# POLR1E, RNA polymerase I subunit E, Chlorocebus sabaeus [A0A0D9REG3]

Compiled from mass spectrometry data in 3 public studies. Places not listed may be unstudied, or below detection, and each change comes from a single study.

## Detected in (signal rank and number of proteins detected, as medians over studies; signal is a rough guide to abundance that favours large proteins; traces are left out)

Vero E6 cells  #2800 of 5100 (2 studies, 2200 to 3400)
Vero E6 cells (Chlorocebus sabaeus with Severe acute respiratory syndrome coronavirus 2)  #3100 of 6100 (1 study)
COS-7 cells  #3700 of 7900 (1 study)